Title: Toxoplasma gondii TGGT1_202370, putative T-complex protein 1, epsilon subunit (TCP-1-epsilon)

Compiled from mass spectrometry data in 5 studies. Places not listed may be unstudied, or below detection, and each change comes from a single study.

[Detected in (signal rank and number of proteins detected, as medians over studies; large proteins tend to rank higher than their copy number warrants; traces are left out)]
• tachyzoites: rank 250 of 4400 (3 studies, 190 to 350)
• cultured cells: rank 310 of 2600 (1 study)

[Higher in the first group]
• Toxoplasma gondii infection vs uninfected, in cultured human cells: quantified only in infected (n=6)